== Serum proteome of healthy young men at rest, before high-impact jumping exercise [1-155 of 310] ==

Blood serum was taken from healthy young men at baseline, before a single bout of diagonal drop jumps from a 40 cm box that was designed to load the skeleton. Undepleted serum was digested with trypsin and measured by data-independent LC-MS/MS. Because crude serum was used, the measurement is dominated by the highly abundant circulating proteins, and scarcer tissue-derived proteins are hard to detect.

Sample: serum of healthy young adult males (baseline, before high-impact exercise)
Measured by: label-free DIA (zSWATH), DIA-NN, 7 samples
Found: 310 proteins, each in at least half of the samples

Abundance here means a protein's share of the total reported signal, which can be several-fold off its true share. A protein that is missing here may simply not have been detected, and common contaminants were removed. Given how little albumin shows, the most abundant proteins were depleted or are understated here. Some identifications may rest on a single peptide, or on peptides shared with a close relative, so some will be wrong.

SERPINA1: 35000 ppm; ALB: 33000 ppm; APOA1: 30000 ppm; TF: 30000 ppm; IGHG1/IGHG2/IGHG3: 23000 ppm; HPX: 23000 ppm; A2M: 23000 ppm; IGHG2/IGHG3/IGHG4: 20000 ppm; HP/HPR: 20000 ppm; IGHM: 18000 ppm; IGHA1: 18000 ppm.
IGLL5: 17000 ppm; IGKC: 16000 ppm; ORM1/ORM2: 16000 ppm; SERPINA3: 15000 ppm; C3: 15000 ppm; IGHV3-21/IGHV3-74/IGHV3-48/…: 13000 ppm; IGKV4-1: 13000 ppm; SERPING1: 13000 ppm; IGKV3D-11/IGKV3-11: 12000 ppm; IGHV3-74/IGHV3-23/IGHV3-33: 12000 ppm; APOC3: 12000 ppm.
VTN: 11000 ppm; TTR: 11000 ppm; GC: 11000 ppm; IGHV4-61/IGHV4-39/IGHV4-59/…: 11000 ppm; KNG1: 9800 ppm; AHSG: 9600 ppm; IGKV3-7: 9400 ppm; SERPINC1: 8800 ppm; APOB: 8600 ppm; ORM2: 8600 ppm; ITIH4: 8600 ppm.
C4A/C4B: 8600 ppm; C4BPA: 8400 ppm; APOD: 8300 ppm; PLG: 8100 ppm; CP: 8000 ppm; APOH: 8000 ppm; CFB: 7300 ppm; Immunoglobulin kappa light chain (P0DOX7): 7300 ppm; RBP4: 7200 ppm; HRG: 6800 ppm; A1BG: 6700 ppm.
ITIH2: 6600 ppm; IGHV3-7: 6500 ppm; IGHG4: 6400 ppm; IGHG3: 6400 ppm; IGLC7/IGLL5/IGLC3: 6200 ppm; CFH: 6000 ppm; IGKV3-20: 5900 ppm; IGHV6-1: 5700 ppm; FN1: 5700 ppm; APOA4: 5500 ppm; IGHV5-10-1: 5500 ppm.
AMBP: 5300 ppm; CLU: 5300 ppm; HBA1: 5300 ppm; IGKV2D-29/IGKV2D-30/IGKV2-30: 5000 ppm; AZGP1: 5000 ppm; JCHAIN: 4900 ppm; KLKB1: 4800 ppm; APOM: 4800 ppm; IGLV1-47: 4700 ppm; ITIH1: 4700 ppm; C1QC: 4600 ppm.
AFM: 4500 ppm; AGT: 4400 ppm; IGHV3-23: 4400 ppm; F2: 4400 ppm; CD5L: 4300 ppm; IGHV2-70D: 4300 ppm; SERPIND1: 4200 ppm; IGKV1-5: 4100 ppm; IGHV3-33: 4000 ppm; GSN: 3900 ppm; C1QB: 3900 ppm.
IGLV7-46/IGLV7-43: 3800 ppm; IGKV3D-20: 3500 ppm; IGHV3-15/IGHV3-73/IGHV3-72: 3500 ppm; IGHV1-69D/IGHV1-3/IGHV1-69/…: 3400 ppm; C6: 3400 ppm; PON1: 3300 ppm; SAA4: 3300 ppm; C8B: 3200 ppm; SERPINF2: 3200 ppm; APCS: 3100 ppm; LRG1: 3000 ppm.
C9: 3000 ppm; PPBP: 2900 ppm; C5: 2800 ppm; APOE: 2800 ppm; Immunoglobulin gamma-1 heavy chain (P0DOX5): 2800 ppm; IGHV4-4/IGHV4-30-2/IGHV4-61/…: 2600 ppm; IGHV4-28: 2600 ppm; IGKV1D-33/IGKV1-33: 2600 ppm; IGLV3-16/IGLV3-25/IGLV3-27: 2600 ppm; IGKV1-27: 2600 ppm; C1S: 2500 ppm.
HMGXB4: 2400 ppm; F12: 2400 ppm; C4B: 2400 ppm; IGHV3-49: 2300 ppm; SERPINA6: 2300 ppm; IGLV1-51: 2300 ppm; IGLV3-9/IGLV3-21: 2200 ppm; IGLV2-8: 2200 ppm; IGLV2-14: 2200 ppm, detected in 5 of 7; IGLV3-19: 2100 ppm; IGLV8-61: 2100 ppm.
APOA2: 2100 ppm; IGLV3-25: 2000 ppm; PROS1: 1900 ppm; IGKV2D-24/IGKV2-24: 1900 ppm; Immunoglobulin alpha-2 heavy chain (P0DOX2): 1800 ppm; IGHV3-35: 1800 ppm; PON3: 1800 ppm; APOC2: 1800 ppm; IGLV1-40: 1800 ppm; C7: 1700 ppm; APOC1: 1700 ppm.
IGLC3: 1700 ppm; CFI: 1700 ppm; PGLYRP2: 1600 ppm; C1R: 1600 ppm; IGHV2-26: 1600 ppm; LUM: 1500 ppm; IGHD: 1500 ppm; APOL1: 1400 ppm; IGLV2-11: 1400 ppm; IGHV3-64D: 1400 ppm; C4BPB: 1400 ppm.
HPR: 1400 ppm; ABCA1: 1400 ppm, detected in 4 of 7; C8G: 1300 ppm; FCN3: 1300 ppm; IGFALS: 1300 ppm; IGHV3-9/IGHV3-43D: 1300 ppm; CPN2: 1300 ppm; SERPINA4: 1300 ppm; C1QA: 1300 ppm; IGHV5-51/IGHV5-10-1: 1300 ppm; CFHR2/CFHR1: 1200 ppm.
IGKV3D-15: 1200 ppm; C8A: 1200 ppm; LPA: 1200 ppm; SERPINA7: 1200 ppm; C2: 1100 ppm; Immunoglobulin delta heavy chain (P0DOX3): 1000 ppm; IGKV1-17: 1000 ppm; F10: 950 ppm; GPX3: 920 ppm; IGHV3-38: 890 ppm; IGHV3-72: 870 ppm.
SERPINF1: 850 ppm.

The top of the list is made up of classic liver-secreted plasma proteins: alpha-1-antitrypsin, albumin, apolipoprotein A-I, serotransferrin, hemopexin, alpha-2-macroglobulin and haptoglobin, alongside many immunoglobulin constant and variable regions and complement C3. The values are each protein's share of the total measured intensity, not absolute amounts.